armc6, Armadillo repeat-containing protein 6, Danio rerio

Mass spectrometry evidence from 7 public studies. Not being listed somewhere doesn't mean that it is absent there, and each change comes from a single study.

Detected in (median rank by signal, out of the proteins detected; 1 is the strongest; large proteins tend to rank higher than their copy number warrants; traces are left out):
embryo — no. 2200 of 7700 (1 study)
atrium — no. 2000 of 5300 (1 study)
sperm — no. 2100 of 4700 (1 study)
ventricle — no. 2400 of 5000 (1 study)
larval trunk — no. 3000 of 6800 (1 study)
PAC2 cells — no. 2900 of 6400 (1 study)
larva — no. 2900 of 6000 (1 study)
liver — no. 3700 of 5200 (1 study)